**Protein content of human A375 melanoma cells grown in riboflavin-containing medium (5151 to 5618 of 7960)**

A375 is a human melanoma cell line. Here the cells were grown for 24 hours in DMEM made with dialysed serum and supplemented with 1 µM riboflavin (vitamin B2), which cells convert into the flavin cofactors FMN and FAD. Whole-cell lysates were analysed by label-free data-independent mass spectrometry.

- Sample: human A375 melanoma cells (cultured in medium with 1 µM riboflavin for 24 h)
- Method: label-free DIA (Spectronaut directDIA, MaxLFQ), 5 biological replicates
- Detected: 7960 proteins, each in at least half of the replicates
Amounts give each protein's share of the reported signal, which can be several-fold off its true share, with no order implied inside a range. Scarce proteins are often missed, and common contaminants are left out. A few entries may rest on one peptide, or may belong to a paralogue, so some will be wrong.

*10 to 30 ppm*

| symbol | protein name |
| --- | --- |
| ABCD1 | ATP-binding cassette sub-family D member 1 |
| BDH1 | D-beta-hydroxybutyrate dehydrogenase, mitochondrial |
| CAPN5 | Calpain-5 |
| CENATAC | Centrosomal AT-AC splicing factor |
| CHD2 | Chromodomain-helicase-DNA-binding protein 2 |
| CLEC2B | C-type lectin domain family 2 member B |
| DESI2 | Deubiquitinase DESI2 |
| DHX34 | Probable ATP-dependent RNA helicase DHX34 |
| DPP8 | Dipeptidyl peptidase 8 |
| DYNLT3 | Dynein light chain Tctex-type 3 |
| EOGT | EGF domain-specific O-linked N-acetylglucosamine transferase |
| FBXO11 | F-box only protein 11 |
| FRMD8 | FERM domain-containing protein 8 |
| GOLGA7 | Golgin subfamily A member 7 |
| GXYLT1 | Glucoside xylosyltransferase 1 |
| HUS1 | Checkpoint protein HUS1 |
| IP6K1 | Inositol hexakisphosphate kinase 1 |
| ITGA1 | Integrin alpha-1 |
| KCTD10 | BTB/POZ domain-containing adapter for CUL3-mediated RhoA degradation protein 3 |
| KLC4 | Kinesin light chain 4 |
| KLHL21 | Kelch-like protein 21 |
| LONP2 | Lon protease homolog 2, peroxisomal |
| NAF1 | H/ACA ribonucleoprotein complex non-core subunit NAF1 |
| NEXN | Nexilin |
| PARD6B | Partitioning defective 6 homolog beta |
| PINX1 | PIN2/TERF1-interacting telomerase inhibitor 1 |
| PPP1R3D | Protein phosphatase 1 regulatory subunit 3D |
| PSMB10 | Proteasome subunit beta type-10 |
| RAB11FIP1 | Rab11 family-interacting protein 1 |
| RGP1 | RAB6A-GEF complex partner protein 2 |
| SEC22A | Vesicle-trafficking protein SEC22a |
| SLC30A6 | Zinc transporter 6 |
| SMCR8 | Guanine nucleotide exchange protein SMCR8 |
| STAT6 | Signal transducer and activator of transcription 6 |
| TEDC1 | Tubulin epsilon and delta complex protein 1 |
| TRUB2 | Pseudouridylate synthase TRUB2, mitochondrial |
| ULK3 | Serine/threonine-protein kinase ULK3 |
| USP33 | Ubiquitin carboxyl-terminal hydrolase 33 |
| ZMIZ1 | Zinc finger MIZ domain-containing protein 1 |

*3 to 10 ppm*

| symbol | protein |
| --- | --- |
| ACP6 | Lysophosphatidic acid phosphatase type 6 |
| ACSS3 | Acyl-CoA synthetase short-chain family member 3, mitochondrial |
| ACTR1B | Beta-centractin |
| ACTR3B | Actin-related protein 3B |
| ACVR1 | Activin receptor type-1 |
| AEBP2 | Zinc finger protein AEBP2 |
| AFDN | Afadin |
| AGFG2 | Arf-GAP domain and FG repeat-containing protein 2 |
| AGO3 | Protein argonaute-3 |
| AHDC1 | Transcription factor Gibbin |
| AKAP11 | A-kinase anchor protein 11 |
| ALCAM | CD166 antigen |
| ALG2 | Alpha-1,3/1,6-mannosyltransferase ALG2 |
| ALG6 | Dolichyl pyrophosphate Man9GlcNAc2 alpha-1,3-glucosyltransferase |
| ALG9 | Alpha-1,2-mannosyltransferase ALG9 |
| AMBRA1 | Activating molecule in BECN1-regulated autophagy protein 1 |
| AMZ2 | Archaemetzincin-2 |
| ANKRD54 | Ankyrin repeat domain-containing protein 54 |
| ANO10 | Anoctamin-10 |
| AP3M2 | AP-3 complex subunit mu-2 |
| APC | Adenomatous polyposis coli protein |
| ARF3 | ADP-ribosylation factor 3 |
| ARFRP1 | ADP-ribosylation factor-related protein 1 |
| ARG2 | Arginase-2, mitochondrial |
| ARHGEF18 | Rho guanine nucleotide exchange factor 18 |
| ARID4B | AT-rich interactive domain-containing protein 4B |
| ARL14EP | ARL14 effector protein |
| ARL15 | ADP-ribosylation factor-like protein 15 |
| ARMC9 | LisH domain-containing protein ARMC9 |
| ASAP2 | Arf-GAP with SH3 domain, ANK repeat and PH domain-containing protein 2 |
| ATF6 | Cyclic AMP-dependent transcription factor ATF-6 alpha |
| ATG4B | Cysteine protease ATG4B |
| ATG5 | Autophagy protein 5 |
| ATN1 | Atrophin-1 |
| ATP9A | Probable phospholipid-transporting ATPase IIA |
| B3GALT6 | Beta-1,3-galactosyltransferase 6 |
| B4GALT5 | Beta-1,4-galactosyltransferase 5 |
| BARD1 | BRCA1-associated RING domain protein 1 |
| BCKDHB | 2-oxoisovalerate dehydrogenase subunit beta, mitochondrial |
| BCKDK | Branched-chain alpha-ketoacid dehydrogenase kinase |
| BCL9 | B-cell CLL/lymphoma 9 protein |
| BET1 | BET1 homolog |
| BET1L | BET1-like protein |
| BID | BH3-interacting domain death agonist |
| BRD1 | Bromodomain-containing protein 1 |
| BRD3 | Bromodomain-containing protein 3 |
| BRD8 | Bromodomain-containing protein 8 |
| BRMS1L | Breast cancer metastasis-suppressor 1-like protein |
| C1orf52 | UPF0690 protein C1orf52 |
| C2CD5 | C2 domain-containing protein 5 |
| C6orf89 | Bombesin receptor-activated protein C6orf89 |
| CARNMT1 | Carnosine N-methyltransferase |
| CASP6 | Caspase-6 |
| CASP9 | Caspase-9 |
| CCDC106 | Coiled-coil domain-containing protein 106 |
| CCDC88A | Girdin |
| CCND1 | G1/S-specific cyclin-D1 |
| CD46 | Membrane cofactor protein |
| CDC26 | Anaphase-promoting complex subunit CDC26 |
| CDK16 | Cyclin-dependent kinase 16 |
| CENPF | Centromere protein F |
| CENPM | Centromere protein M |
| CENPQ | Centromere protein Q |
| CEP250 | Centrosome-associated protein CEP250 |
| CERS1 | Ceramide synthase 1 |
| CERS5 | Ceramide synthase 5 |
| CETN3 | Centrin-3 |
| CHSY1 | Chondroitin sulfate synthase 1 |
| CKMT1A | Creatine kinase U-type, mitochondrial |
| CLASRP | CLK4-associating serine/arginine rich protein |
| CLK2 | Dual specificity protein kinase CLK2 |
| CLOCK | Circadian locomoter output cycles protein kaput |
| CLTA | Clathrin light chain A |
| CMPK2 | UMP-CMP kinase 2, mitochondrial |
| CMTR2 | Cap-specific mRNA (nucleoside-2'-O-)-methyltransferase 2 |
| CNEP1R1 | Nuclear envelope phosphatase-regulatory subunit 1 |
| COMMD6 | COMM domain-containing protein 6 |
| COQ4 | Ubiquinone biosynthesis protein COQ4 homolog, mitochondrial |
| CORO2B | Coronin-2B |
| COX7B | Cytochrome c oxidase subunit 7B, mitochondrial |
| CPEB4 | Cytoplasmic polyadenylation element-binding protein 4 |
| CPNE8 | Copine-8 |
| CPS1 | Carbamoyl-phosphate synthase [ammonia], mitochondrial |
| CRLS1 | Cardiolipin synthase (CMP-forming) |
| CSTF2T | Cleavage stimulation factor subunit 2 tau variant |
| CTIF | CBP80/20-dependent translation initiation factor |
| CUEDC2 | CUE domain-containing protein 2 |
| CXXC1 | CXXC-type zinc finger protein 1 |
| DAGLB | Diacylglycerol lipase-beta |
| DDAH2 | Putative hydrolase DDAH2 |
| DDR2 | Discoidin domain-containing receptor 2 |
| DENND6A | Protein DENND6A |
| DFFA | DNA fragmentation factor subunit alpha |
| DIAPH2 | Protein diaphanous homolog 2 |
| DIPK2A | Divergent protein kinase domain 2A |
| DLG5 | Disks large homolog 5 |
| DROSHA | Ribonuclease 3 |
| EAF1 | ELL-associated factor 1 |
| EIF1B | Eukaryotic translation initiation factor 1b |
| EIF4ENIF1 | Eukaryotic translation initiation factor 4E transporter |
| ELOVL1 | Very long chain fatty acid elongase 1 |
| EMC10 | ER membrane protein complex subunit 10 |
| EMP3 | Epithelial membrane protein 3 |
| ENSEMBL:ENSBTAP00000032840 | taurus) similar to apolipoprotein B, partial |
| EPDR1 | Mammalian ependymin-related protein 1 |
| ERCC6 | DNA excision repair protein ERCC-6 |
| ESRRA | Steroid hormone receptor ERR1 |
| EXOG | Nuclease EXOG, mitochondrial |
| FAIM | Fas apoptotic inhibitory molecule 1 |
| FAM111A | Serine protease FAM111A |
| FAM111B | Serine protease FAM111B |
| FAM204A | Protein FAM204A |
| FAM76B | Protein FAM76B |
| FAM8A1 | Protein FAM8A1 |
| FBRS | Probable fibrosin-1 |
| FBXL12 | F-box/LRR-repeat protein 12 |
| FBXL19 | F-box/LRR-repeat protein 19 |
| FBXO21 | F-box only protein 21 |
| FBXO28 | F-box only protein 28 |
| FBXO30 | F-box only protein 30 |
| FBXW11 | F-box/WD repeat-containing protein 11 |
| FGD4 | FYVE, RhoGEF and PH domain-containing protein 4 |
| FIRRM | FIGNL1-interacting regulator of recombination and mitosis |
| FKRP | Ribitol 5-phosphate transferase FKRP |
| FNDC3A | Fibronectin type-III domain-containing protein 3A |
| FOXC1 | Forkhead box protein C1 |
| FPGS | Folylpolyglutamate synthase, mitochondrial |
| FPGT | Fucose-1-phosphate guanylyltransferase |
| FST | Follistatin |
| FUCA2 | Plasma alpha-L-fucosidase |
| FUNDC2 | FUN14 domain-containing protein 2 |
| GAGE2B/GAGE13/GAGE2A/… | G antigen 2B/2C |
| GAMT | Guanidinoacetate N-methyltransferase |
| GAN | Gigaxonin |
| GBP2 | Guanylate-binding protein 2 |
| GCC1 | GRIP and coiled-coil domain-containing protein 1 |
| GCC2 | GRIP and coiled-coil domain-containing protein 2 |
| GFM2 | Ribosome-releasing factor 2, mitochondrial |
| GGA1 | ADP-ribosylation factor-binding protein GGA1 |
| GGA3 | ADP-ribosylation factor-binding protein GGA3 |
| GGT7 | Glutathione hydrolase 7 |
| GID4 | Glucose-induced degradation protein 4 homolog |
| GMNN | Geminin |
| GOLM2 | Protein GOLM2 |
| GOSR2 | Golgi SNAP receptor complex member 2 |
| GPALPP1 | GPALPP motifs-containing protein 1 |
| GPAM | Glycerol-3-phosphate acyltransferase 1, mitochondrial |
| GPSM2 | G-protein-signaling modulator 2 |
| GPX7 | Glutathione peroxidase 7 |
| GRAMD1A | Protein Aster-A |
| GRAMD1B | Protein Aster-B |
| GSTM2 | Glutathione S-transferase Mu 2 |
| GTPBP8 | GTP-binding protein 8 |
| HABP4 | Intracellular hyaluronan-binding protein 4 |
| HCFC2 | Host cell factor 2 |
| HELZ | Probable helicase with zinc finger domain |
| HEXIM2 | Protein HEXIM2 |
| IAH1 | Isoamyl acetate-hydrolyzing esterase 1 homolog |
| IBTK | Inhibitor of Bruton tyrosine kinase |
| IFRD1 | Interferon-related developmental regulator 1 |
| IFT140 | Intraflagellar transport protein 140 homolog |
| IFT52 | Intraflagellar transport protein 52 homolog |
| IKBKB | Inhibitor of nuclear factor kappa-B kinase subunit beta |
| INO80B | INO80 complex subunit B |
| INPP1 | Inositol polyphosphate 1-phosphatase |
| IRAK4 | Interleukin-1 receptor-associated kinase 4 |
| ISG15 | Ubiquitin-like protein ISG15 |
| ISOC2 | Isochorismatase domain-containing protein 2 |
| ITPR2 | Inositol 1,4,5-trisphosphate-gated calcium channel ITPR2 |
| ITSN1 | Intersectin-1 |
| JADE2 | E3 ubiquitin-protein ligase Jade-2 |
| KANSL1 | KAT8 regulatory NSL complex subunit 1 |
| KBTBD4 | Kelch repeat and BTB domain-containing protein 4 |
| KBTBD6 | Kelch repeat and BTB domain-containing protein 6 |
| KCTD12 | BTB/POZ domain-containing protein KCTD12 |
| KDELR1 | ER lumen protein-retaining receptor 1 |
| KDM1B | Lysine-specific histone demethylase 2 |
| KIAA0930 | Uncharacterized protein KIAA0930 |
| KIF1C | Kinesin-like protein KIF1C |
| KIF21A | Kinesin-like protein KIF21A |
| KLF16 | Krueppel-like factor 16 |
| KLF5 | Krueppel-like factor 5 |
| KLHL18 | Kelch-like protein 18 |
| KNL1 | Outer kinetochore KNL1 complex subunit KNL1 |
| L1CAM | Neural cell adhesion molecule L1 |
| LAMA3 | Laminin subunit alpha-3 |
| LHX1/LHX5 | LIM/homeobox protein Lhx1 |
| LSM8 | U6 snRNA-associated Sm-like protein LSm8 |
| LY6K | Lymphocyte antigen 6K |
| LYSMD1 | LysM and putative peptidoglycan-binding domain-containing protein 1 |
| LYSMD2 | LysM and putative peptidoglycan-binding domain-containing protein 2 |
| LZTS1 | Leucine zipper putative tumor suppressor 1 |
| MACO1 | Macoilin |
| MAD2L1BP | MAD2L1-binding protein |
| MADD | MAP kinase-activating death domain protein |
| MAGEA11 | Melanoma-associated antigen 11 |
| MALSU1 | Mitochondrial assembly of ribosomal large subunit protein 1 |
| MAP3K20 | Mitogen-activated protein kinase kinase kinase 20 |
| MAPKAP1 | Target of rapamycin complex 2 subunit MAPKAP1 |
| MASTL | Serine/threonine-protein kinase greatwall |
| MCM8 | DNA helicase MCM8 |
| MCUB | Calcium uniporter regulatory subunit MCUb, mitochondrial |
| MECR | Enoyl-[acyl-carrier-protein] reductase, mitochondrial |
| MED13 | Mediator of RNA polymerase II transcription subunit 13 |
| MED26 | Mediator of RNA polymerase II transcription subunit 26 |
| MED31 | Mediator of RNA polymerase II transcription subunit 31 |
| METTL26 | Methyltransferase-like 26 |
| MFSD1 | Lysosomal dipeptide transporter MFSD1 |
| MGRN1 | E3 ubiquitin-protein ligase MGRN1 |
| MIB1 | E3 ubiquitin-protein ligase MIB1 |
| MICAL1 | [F-actin]-monooxygenase MICAL1 |
| MIGA1 | Mitoguardin 1 |
| MIS18A | Protein Mis18-alpha |
| MLLT11 | Protein AF1q |
| MMACHC | Cyanocobalamin reductase / alkylcobalamin dealkylase |
| MOB3A | MOB kinase activator 3A |
| MPLKIP | M-phase-specific PLK1-interacting protein |
| MPP1 | 55 kDa erythrocyte membrane protein |
| MRFAP1 | MORF4 family-associated protein 1 |
| MRPL51 | Large ribosomal subunit protein mL51 |
| MRPS18C | Small ribosomal subunit protein bS18m |
| MSL1 | Male-specific lethal 1 homolog |
| MT-CYB | Cytochrome b |
| MT-ND5 | NADH-ubiquinone oxidoreductase chain 5 |
| MTFR1 | Mitochondrial fission regulator 1 |
| MTPN | Myotrophin |
| MX2 | Interferon-induced GTP-binding protein Mx2 |
| MYH11 | Myosin-11 |
| NADK | NAD kinase |
| NCK2 | Cytoplasmic protein NCK2 |
| NDOR1 | NADPH-dependent diflavin oxidoreductase 1 |
| NDUFA6 | NADH dehydrogenase [ubiquinone] 1 alpha subcomplex subunit 6 |
| NDUFB5 | NADH dehydrogenase [ubiquinone] 1 beta subcomplex subunit 5, mitochondrial |
| NEBL | Nebulette |
| NECTIN2 | Nectin-2 |
| NEDD1 | Protein NEDD1 |
| NFX1 | Transcriptional repressor NF-X1 |
| NKIRAS2 | NF-kappa-B inhibitor-interacting Ras-like protein 2 |
| NOCT | Nocturnin |
| NR2F2 | COUP transcription factor 2 |
| NR4A1 | Nuclear receptor subfamily 4immunitygroup A member 1 |
| NRBF2 | Nuclear receptor-binding factor 2 |
| NRP1 | Neuropilin-1 |
| NUP42 | Nucleoporin NUP42 |
| OFD1 | Centriole and centriolar satellite protein OFD1 |
| OMA1 | Metalloendopeptidase OMA1, mitochondrial |
| OSBPL2 | Oxysterol-binding protein-related protein 2 |
| PACC1 | Proton-activated chloride channel |
| PAGE5 | P antigen family member 5 |
| PATZ1 | POZ-, AT hook-, and zinc finger-containing protein 1 |
| PCGF1 | Polycomb group RING finger protein 1 |
| PCIF1 | mRNA (2'-O-methyladenosine-N(6)-)-methyltransferase |
| PDK1 | [Pyruvate dehydrogenase (acetyl-transferring)] kinase isozyme 1, mitochondrial |
| PDPK1 | 3-phosphoinositide-dependent protein kinase 1 |
| PDZD8 | PDZ domain-containing protein 8 |
| PEA15 | Astrocytic phosphoprotein PEA-15 |
| PEMT | Phosphatidylethanolamine N-methyltransferase |
| PEX3 | Peroxisomal biogenesis factor 3 |
| PFDN4 | Prefoldin subunit 4 |
| PGM2L1 | Glucose 1,6-bisphosphate synthase |
| PHAF1 | Phagosome assembly factor 1 |
| PHF10 | PHD finger protein 10 |
| PHF2 | Lysine-specific demethylase PHF2 |
| PHF20L1 | PHD finger protein 20-like protein 1 |
| PHKA1 | Phosphorylase b kinase regulatory subunit alpha, skeletal muscle isoform |
| PI4KA | Phosphatidylinositol 4-kinase alpha |
| PIEZO1 | Piezo-type mechanosensitive ion channel component 1 |
| PIMREG | Protein PIMREG |
| PIP4K2B | Phosphatidylinositol 5-phosphate 4-kinase type-2 beta |
| PIP4P2 | Type 2 phosphatidylinositol 4,5-bisphosphate 4-phosphatase |
| PKD2 | Polycystin-2 |
| PKP3 | Plakophilin-3 |
| PLAUR | Urokinase plasminogen activator surface receptor |
| PLSCR3 | Phospholipid scramblase 3 |
| PNKD | Probable thioesterase PNKD |
| PNMA8A | Paraneoplastic antigen-like protein 8A |
| POLE2 | DNA polymerase epsilon subunit 2 |
| POLR1D | DNA-directed RNA polymerases I and III subunit RPAC2 |
| POM121 | Nuclear envelope pore membrane protein POM 121 |
| POT1 | Protection of telomeres protein 1 |
| PPP1R11 | E3 ubiquitin-protein ligase PPP1R11 |
| PPP2R5C | Serine/threonine-protein phosphatase 2A 56 kDa regulatory subunit gamma isoform |
| PRDM2 | PR domain zinc finger protein 2 |
| PRKAR2B | cAMP-dependent protein kinase type II-beta regulatory subunit |
| PSMC3IP | Homologous-pairing protein 2 homolog |
| PTER | N-acetyltaurine hydrolase |
| PTK7 | Inactive tyrosine-protein kinase 7 |
| PTTG1 | Securin |
| RAB11A | Ras-related protein Rab-11A |
| RAB27A | Ras-related protein Rab-27A |
| RAB33B | Ras-related protein Rab-33B |
| RAB3A | Ras-related protein Rab-3A |
| RAB3D | Ras-related protein Rab-3D |
| RAB4B | Ras-related protein Rab-4B |
| RAD17 | Cell cycle checkpoint protein RAD17 |
| RAP2B | Ras-related protein Rap-2b |
| RAPGEF1 | Rap guanine nucleotide exchange factor 1 |
| RASA2 | Ras GTPase-activating protein 2 |
| RAVER2 | Ribonucleoprotein PTB-binding 2 |
| RBM18 | Probable RNA-binding protein 18 |
| RBM23 | Probable RNA-binding protein 23 |
| RBMX2 | RNA-binding motif protein, X-linked 2 |
| RBMXL1 | RNA binding motif protein, X-linked-like-1 |
| RHBDD2 | Rhomboid domain-containing protein 2 |
| RIC8B | Chaperone Ric-8B |
| RNASEH1 | Ribonuclease H1 |
| RPL37 | Large ribosomal subunit protein eL37 |
| RUNDC1 | RUN domain-containing protein 1 |
| RUSC1 | AP-4 complex accessory subunit RUSC1 |
| RXRA | Retinoic acid receptor RXR-alpha |
| SAMD4B | Protein Smaug homolog 2 |
| SAP30 | Histone deacetylase complex subunit SAP30 |
| SBF1 | Myotubularin-related protein 5 |
| SCD5 | Stearoyl-CoA desaturase 5 |
| SDR39U1 | Epimerase family protein SDR39U1 |
| SETMAR | Histone-lysine N-methyltransferase SETMAR |
| SFT2D2 | Vesicle transport protein SFT2B |
| SGK3 | Serine/threonine-protein kinase Sgk3 |
| SH2B1 | SH2B adapter protein 1 |
| SH3BGRL | Adapter SH3BGRL |
| SH3BP1 | SH3 domain-binding protein 1 |
| SH3BP4 | SH3 domain-binding protein 4 |
| SIK3 | Serine/threonine-protein kinase SIK3 |
| SKA1 | SKA complex subunit 1 |
| SLC12A9 | Solute carrier family 12 member 9 |
| SLC25A16 | Solute carrier family 25 member 16 |
| SLC25A46 | Mitochondrial outer membrane protein SLC25A46 |
| SLC35F2 | Solute carrier family 35 member F2 |
| SLC38A9 | Neutral amino acid transporter 9 |
| SLC39A1 | Zinc transporter ZIP1 |
| SLC39A11 | Zinc transporter ZIP11 |
| SLC44A1 | Choline transporter-like protein 1 |
| SLFN11 | Schlafen family member 11 |
| SMAD3 | Mothers against decapentaplegic homolog 3 |
| SMAP | Small acidic protein |
| SMIM26 | Small integral membrane protein 26 |
| SMYD2 | N-lysine methyltransferase SMYD2 |
| SNAPC3 | snRNA-activating protein complex subunit 3 |
| SNRK | SNF-related serine/threonine-protein kinase |
| SNX7 | Sorting nexin-7 |
| SOCS6 | Suppressor of cytokine signaling 6 |
| SPARC | SPARC |
| SPATA20 | Spermatogenesis-associated protein 20 |
| SPECC1 | Cytospin-B |
| SPHK2 | Sphingosine kinase 2 |
| SPTY2D1 | Protein SPT2 homolog |
| SSH3 | Protein phosphatase Slingshot homolog 3 |
| STAG2 | Cohesin subunit SA-2 |
| STAT2 | Signal transducer and activator of transcription 2 |
| STAT5B | Signal transducer and activator of transcription 5B |
| STAU2 | Double-stranded RNA-binding protein Staufen homolog 2 |
| STIM1 | Stromal interaction molecule 1 |
| STIM2 | Stromal interaction molecule 2 |
| STK35 | Serine/threonine-protein kinase 35 |
| STX6 | Syntaxin-6 |
| STX8 | Syntaxin-8 |
| SUMF1 | Formylglycine-generating enzyme |
| SUPT20H | Transcription factor SPT20 homolog |
| SYNRG | Synergin gamma |
| SYTL5 | Synaptotagmin-like protein 5 |
| TAF10 | Transcription initiation factor TFIID subunit 10 |
| TAF5L | TAF5-like RNA polymerase II p300/CBP-associated factor-associated factor 65 kDa subunit 5L |
| TAF8 | Transcription initiation factor TFIID subunit 8 |
| TAF9 | Transcription initiation factor TFIID subunit 9 |
| TANC2 | Protein TANC2 |
| TAOK2 | Serine/threonine-protein kinase TAO2 |
| TAPT1 | Transmembrane anterior posterior transformation protein 1 homolog |
| TARBP2 | RISC-loading complex subunit TARBP2 |
| TASOR2 | Protein TASOR 2 |
| TAX1BP1 | Tax1-binding protein 1 |
| TBC1D29P | Putative TBC1 domain family member 29 |
| TCAF2 | TRPM8 channel-associated factor 2 |
| TCIRG1 | V-type proton ATPase 116 kDa subunit a 3 |
| TDP2 | Tyrosyl-DNA phosphodiesterase 2 |
| TDRKH | Tudor and KH domain-containing protein |
| TFPT | TCF3 fusion partner |
| TGFB1 | Transforming growth factor beta-1 proprotein |
| THAP12 | 52 kDa repressor of the inhibitor of the protein kinase |
| TIMM10B | Mitochondrial import inner membrane translocase subunit Tim10 B |
| TINAGL1 | Tubulointerstitial nephritis antigen-like |
| TMBIM1 | Protein lifeguard 3 |
| TMED2 | Transmembrane emp24 domain-containing protein 2 |
| TMEM161B | Transmembrane protein 161B |
| TMEM177 | Transmembrane protein 177 |
| TMEM259 | Membralin |
| TMEM9 | Proton-transporting V-type ATPase complex assembly regulator TMEM9 |
| TMEM9B | Transmembrane protein 9B |
| TMTC2 | Protein O-mannosyl-transferase TMTC2 |
| TNFRSF10A | Tumor necrosis factor receptor superfamily member 10A |
| TOP3B | DNA topoisomerase 3-beta-1 |
| TOPBP1 | DNA topoisomerase 2-binding protein 1 |
| TPD52L1 | Tumor protein D53 |
| TRAFD1 | TRAF-type zinc finger domain-containing protein 1 |
| TRAPPC13 | Trafficking protein particle complex subunit 13 |
| TRAPPC6B | Trafficking protein particle complex subunit 6B |
| TRIM16 | Tripartite motif-containing protein 16 |
| TRMT61B | tRNA (adenine(58)-N(1))-methyltransferase, mitochondrial |
| TRNAU1AP | tRNA selenocysteine 1-associated protein 1 |
| TSC22D4 | TSC22 domain family protein 4 |
| TSPYL2 | Testis-specific Y-encoded-like protein 2 |
| TTF1 | Transcription termination factor 1 |
| TUBA8 | Tubulin alpha-8 chain |
| TULP3 | Tubby-related protein 3 |
| TYW1 | S-adenosyl-L-methionine-dependent tRNA 4-demethylwyosine synthase TYW1 |
| UBL7 | Ubiquitin-like protein 7 |
| UCK1 | Uridine-cytidine kinase 1 |
| UEVLD | Ubiquitin-conjugating enzyme E2 variant 3 |
| UGT8 | 2-hydroxyacylsphingosine 1-beta-galactosyltransferase |
| UIMC1 | BRCA1-A complex subunit RAP80 |
| VANGL1 | Vang-like protein 1 |
| VAT1L | Synaptic vesicle membrane protein VAT-1 homolog-like |
| VEZF1 | Vascular endothelial zinc finger 1 |
| VPS50 | Syndetin |
| VRK3 | Serine/threonine-protein kinase VRK3 |
| WDR47 | WD repeat-containing protein 47 |
| WRN | Bifunctional 3'-5' exonuclease/ATP-dependent helicase WRN |
| XYLT2 | Xylosyltransferase 2 |
| YIPF1 | Protein YIPF1 |
| ZBTB43 | Zinc finger and BTB domain-containing protein 43 |
| ZCCHC17 | Zinc finger CCHC domain-containing protein 17 |
| ZDHHC13 | Palmitoyltransferase ZDHHC13 |
| ZDHHC3 | Palmitoyltransferase ZDHHC3 |
| ZFHX4 | Zinc finger homeobox protein 4 |
| ZMYND11 | Zinc finger MYND domain-containing protein 11 |
| ZNF318 | Zinc finger protein 318 |
| ZNF346 | Zinc finger protein 346 |
| ZNF768 | Zinc finger protein 768 |
| ZNF800 | Zinc finger protein 800 |
| ZYG11B | Protein zyg-11 homolog B |